**DTYMK, dTMP kinase in Sus scrofa [A0A287BR54]**

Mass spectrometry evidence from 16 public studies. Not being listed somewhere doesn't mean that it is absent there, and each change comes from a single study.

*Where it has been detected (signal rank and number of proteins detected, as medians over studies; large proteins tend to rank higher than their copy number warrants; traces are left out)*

- oocytes; no. 270 of 1700 (1 study)
- heart; no. 340 of 2400 (1 study)
- granulosa cells; no. 780 of 3100 (1 study)
- pancreatic ductal organoids; no. 1500 of 8300 (1 study)
- heart left ventricle; no. 1300 of 3500 (1 study)
- sperm; no. 1000 of 1800 (1 study)
- pancreas; no. 2000 of 6500 (2 studies, 1400 to 2700)
- sperm; no. 1100 of 1700 (1 study)
- caudate nucleus; no. 2200 of 5100 (1 study)
- anterior pituitary cells; no. 2400 of 6400 (1 study)
- pituitary gland; no. 2900 of 6400 (1 study)
- proximal colon; no. 2200 of 3500 (1 study)
- duodenum; no. 2400 of 3500 (1 study)
- cerebral cortex; no. 2800 of 4600 (1 study)
- liver; no. 3100 of 5600 (1 study)
- lung; no. 2900 of 4600 (1 study)
- lung; no. 4000 of 6100 (1 study)